SAUSA300_0557 – HAD-superfamily hydrolase, subfamily IA, variant 1, Staphylococcus aureus [A0A0H2XIY3]

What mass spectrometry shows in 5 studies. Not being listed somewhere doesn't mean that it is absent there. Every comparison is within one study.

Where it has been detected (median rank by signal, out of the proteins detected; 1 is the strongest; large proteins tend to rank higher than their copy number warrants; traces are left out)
• cultured cells | no. 790 of 1500 (5 studies, 570 to 870)

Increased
• 500 µM 2,2-dipyridyl (6 h) vs untreated [Staphylococcus aureus USA300 LAC wild-type cells grown in TSB]: 1.8-fold (n=3)

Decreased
• 6 µM L15 (5 h) vs DMSO [Staphylococcus aureus USA300 Lac (JE2) cells]: 2.4-fold (n=4)